5569067, Alanine--tRNA ligase in Aedes aegypti

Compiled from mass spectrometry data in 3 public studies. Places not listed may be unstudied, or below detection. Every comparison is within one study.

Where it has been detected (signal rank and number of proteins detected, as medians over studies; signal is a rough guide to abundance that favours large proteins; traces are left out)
testis (Aedes aegypti with Wolbachia pipientis) [rank 130 of 2400 (1 study)]
embryo (Aedes aegypti with Wolbachia pipientis) [rank 120 of 1000 (1 study)]
midgut [rank 350 of 2900 (1 study)]
Aag-2 cells [rank 280 of 1400 (1 study)]
Aag-2 cells (Aedes aegypti with Chikungunya virus) [rank 270 of 1300 (1 study)]